# CRYZL1 (Enoyl reductase (ER) domain-containing protein) in Sus scrofa

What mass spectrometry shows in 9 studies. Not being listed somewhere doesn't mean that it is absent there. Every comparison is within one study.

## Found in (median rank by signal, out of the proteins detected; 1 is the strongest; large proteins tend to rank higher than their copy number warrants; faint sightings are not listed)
granulosa cells [rank 1400 of 4300 (1 study)]
cerebral cortex [rank 1600 of 4600 (1 study)]
pituitary gland [rank 2000 of 6400 (1 study)]
caudate nucleus [rank 2700 of 5100 (1 study)]
pancreas [rank 3100 of 6500 (2 studies, 2600 to 3600)]
anterior pituitary cells [rank 3600 of 6400 (1 study)]
liver [rank 3500 of 5600 (1 study)]
longissimus dorsi muscle [rank 3500 of 5100 (1 study)]
pancreatic ductal organoids [rank 4500 of 8300 (1 study)]

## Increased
6 months vs 0 months old, large-body Lijiang pigs, in longissimus dorsi muscle of large-body Lijiang pigs: 1.5-fold (n=3)